KPNB1 Importin subunit beta-1, Macaca mulatta

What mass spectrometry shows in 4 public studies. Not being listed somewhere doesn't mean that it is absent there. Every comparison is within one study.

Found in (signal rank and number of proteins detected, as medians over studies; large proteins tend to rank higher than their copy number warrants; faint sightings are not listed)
pituitary gland	#640 of 7200 (1 study)
spleen	#630 of 6400 (1 study)
thymus	#710 of 6800 (1 study)
fallopian tube	#740 of 6400 (1 study)
ileocecum	#680 of 5300 (1 study)
hypothalamus	#740 of 6100 (1 study)
duodenum	#780 of 5900 (1 study)
frontal pole	#790 of 6000 (1 study)
superior temporal gyrus	#830 of 6000 (1 study)
lung	#880 of 6200 (1 study)
cecum	#920 of 6500 (1 study)
ovary	#760 of 4400 (1 study)
uterus	#840 of 4800 (1 study)
liver	#850 of 4900 (1 study)
supramarginal gyrus	#960 of 6200 (1 study)
adrenal gland	#1000 of 7100 (1 study)
hippocampus	#990 of 5800 (1 study)
skin of back	#1000 of 5300 (1 study)
stomach	#1200 of 6600 (1 study)
facial skin	#990 of 3400 (1 study)
aortic arch	#1200 of 4800 (1 study)
heart	#1000 of 3300 (1 study)
femoral artery	#1100 of 3500 (1 study)
carotid artery	#1200 of 4500 (1 study)
entorhinal cortex	#690 of 1300 (1 study)
thyroid gland	#1400 of 5000 (1 study)
dorsolateral prefrontal cortex	#700 of 1100 (1 study)
primary visual cortex	#790 of 1200 (1 study)
kidney	#1700 of 5900 (1 study)
skeletal muscle	#1000 of 2000 (1 study)
pancreas	#1700 of 5300 (1 study)
seminal plasma	#1100 of 1600 (1 study)
femoral vein	#1600 of 3300 (1 study)

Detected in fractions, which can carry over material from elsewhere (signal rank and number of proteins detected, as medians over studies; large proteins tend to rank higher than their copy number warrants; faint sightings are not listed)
lens nucleus, water-insoluble fraction	#39 of 270 (1 study)
lens nucleus, water-soluble fraction	#55 of 180 (1 study)

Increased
water-insoluble vs water-soluble fraction, young, in lens nucleus of female rhesus macaques: 2× (n=4)